Title: Plasma serine protease inhibitor preproprotein (SERPINA5), Sus scrofa

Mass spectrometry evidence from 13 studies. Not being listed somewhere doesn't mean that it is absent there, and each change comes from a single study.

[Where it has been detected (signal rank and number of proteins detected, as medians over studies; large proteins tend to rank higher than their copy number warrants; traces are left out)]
blood plasma | no. 99 of 1000 (1 study)
blood serum | no. 140 of 320 (1 study)
cerebrospinal fluid | no. 410 of 740 (1 study)
breast | no. 1200 of 2200 (1 study)
liver | no. 2400 of 5600 (1 study)
stomach fundus | no. 1600 of 2400 (1 study)
pituitary gland | no. 2700 of 6400 (1 study)
lung | no. 2400 of 4600 (1 study)
longissimus dorsi muscle | no. 2800 of 5100 (1 study)
lung | no. 3200 of 6100 (1 study)
pancreas | no. 3900 of 6900 (1 study)
right atrium | no. 3400 of 5200 (1 study)

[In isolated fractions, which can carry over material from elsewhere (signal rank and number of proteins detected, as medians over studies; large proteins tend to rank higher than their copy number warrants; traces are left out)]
blood plasma, depleted of abundant proteins | no. 160 of 1100 (1 study)

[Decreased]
blood plasma of female Yorkshire pigs depleted of abundant proteins, 36 h into the experiment | abdominal sepsis with early APRV vs sham laparotomy | 1.7x (n=4)